**NFIB (Nuclear factor 1) in Sus scrofa [A0A286ZNP3]**

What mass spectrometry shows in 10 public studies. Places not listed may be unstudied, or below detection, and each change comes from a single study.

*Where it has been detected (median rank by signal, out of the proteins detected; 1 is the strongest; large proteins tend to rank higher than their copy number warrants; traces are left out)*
lung  #750 of 6100 (1 study)
longissimus dorsi muscle  #850 of 5100 (1 study)
lung  #1700 of 4600 (1 study)
airway leukocytes  #1500 of 2400 (1 study)
right ventricle  #2200 of 5000 (1 study)
left atrium  #2300 of 5200 (1 study)
right atrium  #2300 of 5200 (1 study)
left ventricle  #2300 of 5000 (1 study)
pituitary gland  #2800 of 6400 (1 study)
pancreas  #2900 of 6500 (2 studies, 2000 to 3700)
pancreatic ductal organoids  #3600 of 8300 (1 study)
anterior pituitary cells  #3800 of 6400 (1 study)

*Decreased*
longissimus dorsi muscle of large-body Lijiang pigs | 6 months vs 0 months old, large-body Lijiang pigs | 3x (n=3)
longissimus dorsi muscle of small-body Lijiang pigs | 6 months vs 0 months old, small-body Lijiang pigs | 2.5x (n=3)